## Annexin A4 (Anxa4) in Mus musculus (entries 1 to 273 of 547)

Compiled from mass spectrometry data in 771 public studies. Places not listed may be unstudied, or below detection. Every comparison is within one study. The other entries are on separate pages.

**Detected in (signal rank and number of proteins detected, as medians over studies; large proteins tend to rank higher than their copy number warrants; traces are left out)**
• AML12 cells: rank 32 of 4100 (3 studies, 16 to 75)
• intestinal organoids: rank 54 of 4600 (3 studies, 22 to 55)
• bone marrow-derived dendritic cells (Mus musculus with Murine coronavirus): rank 42 of 2600 (1 study)
• alveolar macrophages: rank 55 of 4000 (1 study)
• bone marrow-derived dendritic cells: rank 52 of 2900 (2 studies, 40 to 63)
• pancreatic cancer cells: rank 81 of 7100 (1 study)
• iKras PDAC cells: rank 69 of 5100 (1 study)
• KPK cells: rank 60 of 3700 (1 study)
• colon tuft cells: rank 29 of 830 (1 study)
• feces: rank 26 of 560 (2 studies, 22 to 30)
• jejunum: rank 76 of 4500 (4 studies, 23 to 98)
• feces (microbial community with Mus musculus): rank 26 of 500 (4 studies, 6 to 37)
• reprogrammed hepatocytes: rank 74 of 3800 (1 study)
• N9 microglia: rank 100 of 6300 (1 study)
• intestinal villus: rank 45 of 1000 (1 study)
• liver-recruited macrophages: rank 100 of 4600 (1 study)
• gonadal white adipocytes: rank 130 of 7600 (1 study)
• Paneth cells: rank 110 of 4600 (1 study)
• Paneth cells (Mus musculus with Salmonella enterica): rank 110 of 4600 (1 study)
• small intestine: rank 110 of 5200 (3 studies, 68 to 130)
• ileum (Mus musculus with Schistosoma mansoni): rank 52 of 1100 (1 study)
• Hoxb8-derived macrophages: rank 120 of 5100 (2 studies, 110 to 120)
• small intestine epithelium: rank 110 of 4200 (2 studies, 76 to 140)
• macrophages: rank 130 of 5500 (2 studies, 88 to 170)
• spinal cord macrophages: rank 160 of 8400 (1 study)
• glomeruli: rank 180 of 9700 (1 study)
• pulmonary artery smooth muscle cells: rank 86 of 2200 (1 study)
• pancreatic cancer organoids: rank 130 of 5100 (1 study)
• cortical thymic epithelial cells: rank 100 of 2900 (1 study)
• bone marrow-derived macrophages: rank 110 of 3600 (13 studies, middle half 87 to 140)
• ileum: rank 78 of 1600 (3 studies, 46 to 190)
• proximal colon: rank 150 of 5900 (1 study)
• orthotopic ovarian tumor: rank 62 of 930 (1 study)
• colon crypt stem cells: rank 82 of 1600 (1 study)
• colon secretory progenitor cells: rank 72 of 1100 (1 study)
• thoracic aorta: rank 200 of 7900 (1 study)
• prostate: rank 130 of 3100 (2 studies, 110 to 140)
• colon (Mus musculus with Citrobacter rodentium): rank 160 of 4700 (1 study)
• Hepa 1-6 cells: rank 180 of 6100 (2 studies, 170 to 190)
• distal colon: rank 180 of 6000 (1 study)
• feces (Mus musculus with microbial community): rank 30 of 170 (1 study)
• intestine: rank 180 of 6000 (4 studies, 110 to 340)
• RIL-175 cells: rank 110 of 1900 (1 study)
• colon: rank 150 of 3300 (12 studies, middle half 110 to 180)
• podocytes: rank 190 of 5500 (2 studies, 110 to 270)
• osteoclasts: rank 150 of 3400 (1 study)
• preosteoclasts: rank 200 of 5600 (1 study)
• bone marrow-derived macrophages (Mus musculus with Mycobacterium avium): rank 120 of 2100 (1 study)
• pancreatic islets: rank 210 of 5500 (7 studies, 70 to 400)
• cecum: rank 190 of 4200 (1 study)
• colon absorptive progenitor cells: rank 120 of 1600 (1 study)
• nucleus pulposus: rank 200 of 4300 (1 study)
• skin fibroblasts: rank 230 of 5400 (1 study)
• colon epithelium (Mus musculus with Citrobacter rodentium): rank 250 of 6300 (1 study)
• LM3 cells: rank 240 of 5800 (1 study)
• peritoneal macrophages: rank 260 of 6800 (1 study)
• lung: rank 230 of 5000 (22 studies, middle half 170 to 330)
• large intestine: rank 280 of 7300 (1 study)
• C2C12 cells: rank 280 of 7200 (1 study)
• stomach: rank 290 of 7700 (3 studies, 260 to 470)
• 3T3-L1 adipocytes: rank 180 of 3000 (1 study)
• colonic mucus: rank 130 of 1500 (1 study)
• BV-2 cells: rank 270 of 6000 (5 studies, 59 to 2500)
• gonadal white adipose tissue: rank 120 of 1000 (1 study)
• type II pneumocytes: rank 150 of 1600 (1 study)
• lung adenocarcinoma cells: rank 280 of 5500 (1 study)
• intestinal crypt (Paneth cell-enriched): rank 120 of 1000 (1 study)
• kidney glomerulus: rank 350 of 8800 (1 study)
• MC3T3 cells: rank 83 of 480 (1 study)
• cultured microglia: rank 320 of 7000 (1 study)
• lymph node fibroblastic reticular cells: rank 200 of 2800 (1 study)
• MIN6 cells: rank 290 of 5600 (2 studies, 220 to 370)
• colon epithelial cells: rank 270 of 4700 (5 studies, 240 to 400)
• alveolar type 2 cells: rank 240 of 3700 (1 study)
• small cell lung cancer cells: rank 310 of 5700 (1 study)
• C2C12 myotubes: rank 250 of 3700 (4 studies, 190 to 1400)
• hepatocellular carcinoma tumor: rank 140 of 1100 (1 study)
• peripheral nerve: rank 230 of 2900 (1 study)
• visceral adipose tissue: rank 330 of 6300 (2 studies, 180 to 490)
• superior mesenteric artery: rank 210 of 2400 (1 study)
• peritoneal mast cells: rank 300 of 4700 (1 study)
• intestinal epithelial cells: rank 370 of 7300 (1 study)
• kidney medullary cells: rank 280 of 4200 (1 study)
• pancreatic epithelial cells: rank 320 of 5400 (1 study)
• J774A.1 macrophages: rank 45 of 98 (1 study)
• back skin dermis: rank 200 of 1900 (1 study)
• abscess interface (Mus musculus with Staphylococcus aureus): rank 220 of 2200 (1 study)
• RAW264.7 cells: rank 290 of 3800 (6 studies, 130 to 400)
• EpH4 cells: rank 200 of 1800 (1 study)
• aortic arch: rank 200 of 1700 (3 studies, 200 to 740)
• colon enterocytes: rank 190 of 1500 (1 study)
• peritoneal exudate cells: rank 340 of 4700 (1 study)
• gonadal adipose tissue: rank 410 of 6400 (1 study)
• epididymal white adipose tissue: rank 360 of 4800 (5 studies, 220 to 670)
• subcutaneous white adipose tissue: rank 410 of 6100 (3 studies, 390 to 690)
• primary myoblasts: rank 380 of 5000 (2 studies, 280 to 480)
• lung tumor: rank 380 of 5000 (2 studies, 190 to 570)
• sublingual gland: rank 340 of 3900 (1 study)
• pancreas: rank 390 of 4800 (4 studies, 110 to 620)
• cancer-associated fibroblasts: rank 420 of 5500 (1 study)
• subcutaneous adipose tissue: rank 450 of 6200 (2 studies, 270 to 630)
• LLC cells: rank 420 of 5500 (1 study)
• NCU10K cells: rank 340 of 3600 (1 study)
• cecal contents (microbial community with Mus musculus): rank 250 of 1800 (1 study)
• immortalized bone marrow-derived macrophages: rank 380 of 4400 (5 studies, 180 to 640)
• pancreatic beta cells: rank 300 of 2700 (2 studies, 210 to 400)
• ear dermis: rank 260 of 2000 (1 study)
• ovary: rank 500 of 6900 (2 studies, 460 to 530)
• IMG microglial cells: rank 530 of 7700 (2 studies, 460 to 610)
• C2C12 myoblasts: rank 250 of 1700 (1 study)
• muscle stem cells: rank 480 of 5900 (2 studies, 460 to 510)
• glomerulus: rank 410 of 4200 (5 studies, 210 to 570)
• diaphragm: rank 510 of 6100 (1 study)
• TtT/GF cells: rank 290 of 2000 (1 study)
• mammary tumor cells: rank 350 of 2800 (2 studies, 160 to 540)
• gastric epithelial cells: rank 450 of 4400 (1 study)
• submandibular gland: rank 420 of 3900 (1 study)
• bronchoalveolar lavage fluid: rank 300 of 1900 (2 studies, 120 to 480)
• kidney abscess (Mus musculus with Staphylococcus aureus): rank 320 of 2100 (1 study)
• lung tumor-derived cells: rank 300 of 1800 (1 study)
• splenic red pulp macrophages: rank 560 of 6400 (1 study)
• bEnd.3 cells: rank 530 of 5300 (2 studies, 410 to 650)
• thymus: rank 640 of 7800 (3 studies, 510 to 2200)
• aortic root: rank 360 of 2400 (1 study)
• sciatic nerve: rank 500 of 4500 (5 studies, 250 to 860)
• small mesenteric artery: rank 250 of 1100 (1 study)
• aorta: rank 400 of 2800 (6 studies, 270 to 470)
• forebrain: rank 660 of 7600 (1 study)
• MPC3 cells: rank 380 of 2500 (1 study)
• calvarial osteoblasts: rank 530 of 4800 (1 study)
• trachea: rank 280 of 1300 (1 study)
• CT26 cells: rank 360 of 2100 (1 study)
• glomerular endothelial cells: rank 500 of 4000 (1 study)
• dorsal root ganglion macrophages: rank 340 of 1900 (1 study)
• J774A.1 cells: rank 450 of 3200 (2 studies, 260 to 630)
• cecal submucosal edema: rank 360 of 2100 (1 study)
• E0771 cells: rank 630 of 6000 (1 study)
• mIMCD-3 cells: rank 580 of 5100 (2 studies, 410 to 740)
• hepatoma cells: rank 770 of 8600 (1 study)
• flexor digitorum brevis muscle: rank 340 of 1700 (1 study)
• muscle: rank 490 of 3500 (2 studies, 460 to 530)
• fibroblasts: rank 660 of 6400 (2 studies, 480 to 850)
• tenocytes: rank 660 of 6200 (1 study)
• embryonic fibroblasts: rank 590 of 4800 (26 studies, middle half 430 to 830)
• back skin: rank 510 of 3600 (1 study)
• liver sinusoidal endothelial cells: rank 710 of 6500 (1 study)
• intestinal crypts: rank 540 of 3800 (2 studies, 120 to 960)
• forepaw: rank 520 of 3500 (1 study)
• pericytes: rank 640 of 5000 (1 study)
• CLU177 cells: rank 580 of 4100 (1 study)
• monocytic MDSCs: rank 390 of 1900 (1 study)
• skin: rank 470 of 2600 (4 studies, 360 to 690)
• lens fiber cells: rank 440 of 2300 (1 study)
• kidney: rank 640 of 4800 (28 studies, middle half 490 to 790)
• tendon: rank 500 of 3000 (2 studies, 480 to 530)
• MH22a cells: rank 740 of 6300 (1 study)
• left atrium: rank 670 of 5300 (2 studies, 590 to 750)
• intestinal smooth muscle: rank 290 of 960 (1 study)
• right atrium: rank 700 of 5500 (2 studies, 610 to 790)
• blood myeloid cells: rank 740 of 6000 (1 study)
• urine: rank 350 of 1300 (2 studies, 140 to 550)
• NIH-3T3 cells: rank 630 of 4300 (9 studies, middle half 340 to 710)
• hematopoietic stem cells: rank 380 of 1500 (3 studies, 260 to 860)
• microglia: rank 740 of 5600 (10 studies, middle half 490 to 840)
• induced regulatory T cells: rank 610 of 3800 (1 study)
• rectus femoris muscle: rank 510 of 2700 (1 study)
• tear fluid: rank 360 of 1300 (2 studies, 330 to 390)
• immortalized macrophages: rank 590 of 3400 (2 studies, 230 to 940)
• soleus muscle: rank 660 of 4200 (7 studies, 340 to 920)
• spleen: rank 820 of 6300 (12 studies, middle half 510 to 1100)
• lung fibroblasts: rank 860 of 7100 (1 study)
• kidney cortex: rank 430 of 1700 (2 studies, 350 to 510)
• ML-1 cells: rank 860 of 7000 (1 study)
• adipose tissue: rank 850 of 6500 (1 study)
• muscle-tendon junction: rank 620 of 3400 (1 study)
• Hoxb8-derived neutrophils: rank 670 of 3900 (1 study)
• Pfa1 cells: rank 680 of 4100 (1 study)
• B16 cells: rank 800 of 5600 (1 study)
• Pfa1 embryonic fibroblasts: rank 480 of 1900 (1 study)
• KP-1 cells: rank 660 of 3600 (1 study)
• kidney (Mus musculus with Mouse kidney parvovirus): rank 510 of 2100 (1 study)
• Ba/F3 cells: rank 790 of 4900 (3 studies, 640 to 1400)
• muscle satellite cells: rank 580 of 2700 (1 study)
• cardiomyocytes: rank 710 of 3900 (2 studies, 570 to 850)
• carotid artery: rank 200 of 300 (1 study)
• liver: rank 770 of 4500 (94 studies, middle half 600 to 960)
• MEF cells: rank 830 of 5100 (1 study)
• skeletal muscle: rank 660 of 3200 (16 studies, middle half 410 to 1100)
• kidney tubules: rank 920 of 6100 (2 studies, 900 to 940)
• cornea: rank 380 of 1000 (2 studies, 260 to 490)
• J774A.1 cells (Mus musculus with Mycobacterium smegmatis): rank 250 of 430 (1 study)
• BMA3.1A7 cells: rank 890 of 5500 (1 study)
• PMJ2-R cells: rank 230 of 370 (1 study)
• lung endothelial cells: rank 360 of 900 (1 study)
• sperm: rank 800 of 4200 (3 studies, 320 to 1500)
• pancreatic ductal adenocarcinoma xenograft (Homo sapiens with Mus musculus): rank 650 of 2800 (1 study)
• marginal zone B cells: rank 870 of 4900 (1 study)
• splenic marginal zone B cells: rank 880 of 4900 (1 study)
• brown adipose tissue: rank 770 of 3800 (12 studies, middle half 740 to 930)
• left ventricle: rank 860 of 4700 (6 studies, 580 to 1400)
• skeletal muscle endothelial cells: rank 360 of 810 (1 study)
• mast cells: rank 1000 of 6600 (1 study)
• seminal vesicle: rank 300 of 560 (1 study)
• saliva: rank 690 of 2700 (1 study)
• Y1 cells: rank 770 of 3400 (1 study)
• right ventricle: rank 920 of 4800 (4 studies, 680 to 970)
• intestinal dendritic cells: rank 320 of 580 (1 study)
• dorsal root ganglion: rank 1200 of 7600 (2 studies, 870 to 1500)
• blood basophils: rank 820 of 3700 (1 study)
• MutuDC cells: rank 1100 of 6400 (1 study)
• granulosa cells: rank 770 of 3200 (1 study)
• middle cerebral artery: rank 450 of 1100 (1 study)
• periodontal ligament: rank 310 of 500 (1 study)
• preMegE bone marrow progenitors: rank 910 of 4200 (1 study)
• extensor digitorum longus muscle: rank 820 of 3400 (2 studies, 640 to 1000)
• activated splenocytes: rank 1000 of 5000 (1 study)
• testis: rank 1100 of 5500 (8 studies, middle half 990 to 1700)
• B16-F10 cells: rank 1200 of 7400 (1 study)
• cortical astrocytes: rank 920 of 3900 (2 studies, 660 to 1200)
• RAW264.7 cells (Mus musculus with Streptococcus suis): rank 830 of 2800 (1 study)
• gastruloids: rank 1100 of 5000 (1 study)
• hepatocytes: rank 1000 of 3900 (5 studies, 270 to 1900)
• liver endothelial cells: rank 1000 of 4100 (1 study)
• skeletal muscle fibers: rank 660 of 1700 (2 studies, 400 to 920)
• renal proximal tubule cells: rank 740 of 2000 (1 study)
• cerebral microvessels: rank 800 of 2300 (1 study)
• primary hepatocytes: rank 1200 of 4900 (2 studies, 820 to 1500)
• cortical cultures: rank 1100 of 4200 (1 study)
• hematopoietic progenitor cells: rank 1400 of 6600 (1 study)
• T cells: rank 1200 of 5100 (4 studies, 770 to 3400)
• cortical projection neurons: rank 650 of 1400 (1 study)
• brain endothelial cells: rank 970 of 3100 (7 studies, 210 to 2400)
• heart endothelial cells: rank 500 of 820 (1 study)
• lung neutrophils: rank 1100 of 4000 (2 studies, 520 to 1700)
• cortical GFP-negative cells: rank 1100 of 3900 (2 studies)
• preCFU-E bone marrow progenitors: rank 1200 of 4400 (1 study)
• spleen B cells: rank 1400 of 5900 (2 studies, 1200 to 1500)
• heart left ventricle: rank 950 of 2900 (7 studies, 560 to 1400)
• tibialis anterior muscle: rank 770 of 1900 (3 studies, 460 to 1000)
• heart: rank 1100 of 3600 (31 studies, middle half 940 to 1300)
• cornea (Mus musculus with Homo sapiens): rank 520 of 830 (1 study)
• mini-oocytes: rank 1400 of 6000 (1 study)
• Th2 cells: rank 1600 of 7200 (2 studies, 1400 to 1700)
• natural killer cells: rank 1300 of 4600 (2 studies, 510 to 2000)
• circle of Willis: rank 1200 of 4000 (1 study)
• cortex: rank 1600 of 6700 (1 study)
• bone marrow monocytes: rank 1200 of 4100 (1 study)
• blastocyst: rank 1300 of 4400 (3 studies, 850 to 3500)
• cytotoxic T cells: rank 1600 of 6600 (5 studies, 980 to 1900)
• B cells: rank 1500 of 6000 (3 studies, 870 to 2700)
• bone marrow: rank 1300 of 4400 (4 studies, 270 to 1600)
• cortical cultures (Mus musculus with Human alphaherpesvirus 1): rank 1300 of 4100 (1 study)
• pluripotent stem cells: rank 1700 of 7000 (1 study)
• mesangial cells: rank 1200 of 3500 (1 study)
• activated B cells: rank 1900 of 7800 (2 studies, 1700 to 2100)
• femur: rank 1300 of 3700 (2 studies, 440 to 2200)
• bone marrow inflammatory monocytes: rank 1700 of 6700 (1 study)
• CD8+ T cells: rank 1800 of 6700 (11 studies, middle half 1500 to 3100)
• cardiac outflow tract: rank 1700 of 6200 (1 study)
• gastrocnemius muscle: rank 1200 of 3100 (6 studies, 590 to 1400)
• fetal liver HSPCs: rank 1400 of 3800 (1 study)
• lymph node T cells: rank 1900 of 7000 (1 study)
• γδT17 cells: rank 1800 of 6100 (1 study)
• quadriceps muscle: rank 1300 of 3100 (3 studies, 740 to 2000)
• astrocytes: rank 1900 of 6800 (2 studies, 480 to 3400)
• spermatogonia: rank 2000 of 7300 (1 study)
• neuroblastoma tumor: rank 2100 of 8200 (2 studies, 980 to 3300)
• AML cells: rank 1800 of 5600 (1 study)
• triceps brachii muscle: rank 1100 of 2000 (1 study)
• calvaria: rank 1700 of 4600 (1 study)
• Neuro-2a cells: rank 2100 of 6900 (3 studies, 760 to 4500)
• cortico-hippocampal neurons: rank 1700 of 4000 (1 study)
• spinal cord: rank 1900 of 5300 (2 studies, 1800 to 2100)